## At2g32240 (FUNCTIONS IN: molecular_function unknown), Arabidopsis thaliana

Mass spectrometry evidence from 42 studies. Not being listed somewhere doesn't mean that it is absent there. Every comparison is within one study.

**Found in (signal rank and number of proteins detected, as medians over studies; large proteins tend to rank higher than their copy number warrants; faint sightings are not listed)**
- leaf epidermis (Arabidopsis thaliana with Fusarium graminearum); rank 24 of 3600 (1 study)
- leaf epidermis; rank 45 of 3700 (1 study)
- seedling; rank 520 of 4700 (9 studies, middle half 280 to 1000)
- whole plant; rank 530 of 4600 (5 studies, 320 to 1100)
- leaf; rank 580 of 2700 (8 studies, middle half 380 to 720)
- cultured cells; rank 1000 of 5100 (2 studies, 240 to 1800)
- root; rank 1300 of 7100 (4 studies, 140 to 2200)
- shoot; rank 1200 of 6000 (3 studies, 540 to 2500)
- rosette; rank 2100 of 4600 (2 studies, 2000 to 2100)
- cell suspension culture; rank 2100 of 4800 (1 study)

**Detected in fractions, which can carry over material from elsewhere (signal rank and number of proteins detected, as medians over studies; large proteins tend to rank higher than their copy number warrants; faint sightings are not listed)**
- leaf, ammonium sulfate fraction; rank 86 of 1300 (1 study)
- root, plasma membrane; rank 200 of 4800 (1 study)
- leaf, membranes; rank 170 of 2000 (2 studies, 160 to 180)
- hypocotyl, membranes; rank 150 of 910 (1 study)
- seedling, heat-stable proteome; rank 160 of 650 (1 study)
- chloroplasts; rank 390 of 3700 (1 study)
- hypocotyl, cytosol; rank 830 of 2900 (1 study)

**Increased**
- nitrogen starvation vs control with nitrogen, in atg5 knockout [Arabidopsis thaliana plants]: 2.1x (n=4)
- nitrogen starvation vs control with nitrogen, in atg7 knockout [Arabidopsis thaliana plants]: 1.8x (n=4)
- nitrogen starvation vs control with nitrogen, in atg8 nine-gene mutant [Arabidopsis thaliana plants]: 1.5x (n=4)

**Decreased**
- cold acclimation vs non-acclimated [apoplastic cell wall-associated proteins extracted with CaCl2 from rosettes of Arabidopsis thaliana accession Col-0]: 2x (n=4)
- 72 h white light vs 0 h (etiolated) [whole seedlings of Arabidopsis thaliana Col-0 grown 3 days in the dark]: 1.6x (n=3)
- 96 h white light vs 0 h (etiolated) [whole seedlings of Arabidopsis thaliana Col-0 grown 3 days in the dark]: 1.7x (n=3)

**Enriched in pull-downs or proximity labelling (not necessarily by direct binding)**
- PNET1-TurboID pull-down vs wild type [streptavidin pull-downs of biotinylated proteins from 4-day-old Arabidopsis thaliana seedlings]: quantified only in PNET1-TurboID (n=2)
- AHA-labelled click enrichment vs no-AHA control [click-enriched newly synthesized proteins from Arabidopsis thaliana seedlings]: 2.4x (n=4)

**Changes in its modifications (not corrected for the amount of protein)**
- K1254 ubiquitination (K-ε-GG) (AT2G32240): dexamethasone (10 µM, 6 h, VND7 induction) vs mock, in VND7-VP16-GR line [10-day-old Arabidopsis thaliana seedlings]: 1.5x higher (n=4)
- K145 ubiquitination (K-ε-GG) (AT2G32240): dexamethasone (10 µM, 6 h) vs mock, in vector control line [10-day-old Arabidopsis thaliana seedlings]: 17x lower (n=4)
- K390 ubiquitination (K-ε-GG) (AT2G32240): dexamethasone (10 µM, 6 h, VND7 induction) vs mock, in VND7-VP16-GR line [10-day-old Arabidopsis thaliana seedlings]: 1.9x higher (n=4)
- K435 ubiquitination (K-ε-GG) (AT2G32240): dexamethasone (10 µM, 6 h, VND7 induction) vs mock, in VND7-VP16-GR line [10-day-old Arabidopsis thaliana seedlings]: 1.8x higher (n=4)
- S1271 phosphorylation (AT2G32240): phosphate vs phosphate-starved [Arabidopsis thaliana suspension cell cultures]: 15x higher (n=4)
- S1271 phosphorylation (AT2G32240): phosphate vs phosphite [Arabidopsis thaliana suspension cell cultures]: 5.8x higher (n=3)
- S1274 phosphorylation (AT2G32240): phosphate vs phosphate-starved [Arabidopsis thaliana suspension cell cultures]: 6.2x higher (n=4)